== Pilrb2 Paired immunoglobulin-like type 2 receptor beta-2, Mus musculus ==

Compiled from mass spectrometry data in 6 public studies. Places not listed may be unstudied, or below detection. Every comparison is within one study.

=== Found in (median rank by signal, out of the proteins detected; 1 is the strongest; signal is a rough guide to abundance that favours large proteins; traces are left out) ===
mast cells — #1100 of 6600 (1 study)
Hoxb8-derived neutrophils — #1100 of 3900 (1 study)
splenic red pulp macrophages — #2100 of 6400 (1 study)
peritoneal macrophages — #2600 of 6800 (1 study)
blood myeloid cells — #3500 of 6000 (1 study)
spleen — #4600 of 8300 (1 study)

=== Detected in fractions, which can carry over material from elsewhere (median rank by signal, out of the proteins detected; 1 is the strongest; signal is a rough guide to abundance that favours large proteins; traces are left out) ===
bone marrow, membranes — #1900 of 8500 (1 study)

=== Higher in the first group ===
Compound 27 Elovl1 inhibitor (5 days) vs vehicle, in cytoplasmic fraction of bone marrow cells from INR leukemic mice co-cultured with bone marrow endothelial cells: 4.8x (n=3)
Compound 27 Elovl1 inhibitor (7 days) vs vehicle, in membrane fraction of bone marrow cells from INR leukemic mice co-cultured with bone marrow endothelial cells: 1.9x (n=3)
day 4 neutrophils vs day 0 progenitors, control cells, in neutrophils differentiated from mouse Hoxb8 cells for 4 days vs mouse Hoxb8 cell-derived progenitors, before differentiation: quantified only in d4 control (n=3)
IgE and IL-33 vs untreated, in cultured primary mouse mast cells: 2.6x (n=4)

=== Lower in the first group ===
IL-4 vs untreated, in cultured primary mouse mast cells: 1.5x (n=4)